Polar metabolites detected in honey bee eggs from an Alberta apiary in late June (negative-mode LC-MS)

Young eggs from queens in field colonies near Lethbridge, Alberta, were collected in late June 2021, ten per tube. Polar metabolites from a two-phase extraction were measured by reversed-phase LC-MS in negative ion mode, and compounds were named by database matching.

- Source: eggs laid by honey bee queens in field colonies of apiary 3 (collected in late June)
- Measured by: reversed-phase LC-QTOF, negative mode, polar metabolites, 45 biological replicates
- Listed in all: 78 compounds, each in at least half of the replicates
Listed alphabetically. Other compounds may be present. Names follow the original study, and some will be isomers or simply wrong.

10-Hydroxydecanoic acid; 12-Hydroxydodecanoic acid; 12-Hydroxystearic acid; 2'-Deoxyinosine 5'-monophosphate; 2-Oxoglutaric acid; 3,4-Dihydroxyphenylethanol; Aminoadipic acid; Aminobutyric acid; Arginine; Asparagine; Aspartic acid; Cellobiose; Citric acid; CMP; Cytidine; Deoxyguanosine; Dicoumaroylspermidine; Dodecanedioic acid; dTMP; Galactitol; Gentiopicroside; Gluconic acid; Gluconolactone; Glucose; Glucuronic acid; Glucuronolactone; Glutamic acid; Glutamine.
Glutathione; Glutathione disulfide; Glycerol 3-phosphate; GMP; Guanosine; Histidine; Histidylcysteine; Hydroxybenzaldehyde; Hydroxyproline; Hydroxysebacic acid; Hydroxysuberic acid; IMP; Inosine; Isorhamnetin 3-O-rutinoside; Kaempferol 3-O-sophoroside; LPE 18:1; LPI 16:1; LPS 18:1; Malic acid; Maltotetraose; N-Acetylglucosamine; N-Acetylglutamic acid; NG-Monomethyl-L-arginine; Ornithine; Orotic acid; Pantothenic acid; Phenylalanine; Phosphoethanolamine.
Phosphoric acid; Pseudouridine; Pyroglutamic acid; Quercetin 3-O-vicianoside; Quinic acid; Rutin; Sebacic acid; Sedoheptulose 7-phosphate; Suberic acid; Succinic acid; Taurine; Tetradecanedioic acid; Thiamine monophosphate; Threonic acid; Threonylisoleucine; Thymidine; Tryptophan; UDP-glucose; UDP-N-acetylgalactosamine; UMP; Uridine; Vanillic acid 4-glucoside.

Fatty acids typical of royal jelly, including 10-hydroxydecanoic and sebacic acid, are present. Quinic acid, rutin and other plant phenolics are also detected; these probably trace back to pollen and nectar in the food workers provide to the queen.